== Intraflagellar transport protein 56 homolog (PIFTC3), Trypanosoma brucei ==

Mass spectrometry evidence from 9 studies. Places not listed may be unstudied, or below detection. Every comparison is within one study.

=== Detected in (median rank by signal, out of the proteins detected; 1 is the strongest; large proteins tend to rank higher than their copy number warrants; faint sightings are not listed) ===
bloodstream-form parasites (Trypanosoma brucei brucei with Mus musculus)  #590 of 5300 (1 study)
bloodstream form  #540 of 3900 (1 study)
cultured cells  #900 of 3500 (7 studies, 460 to 2300)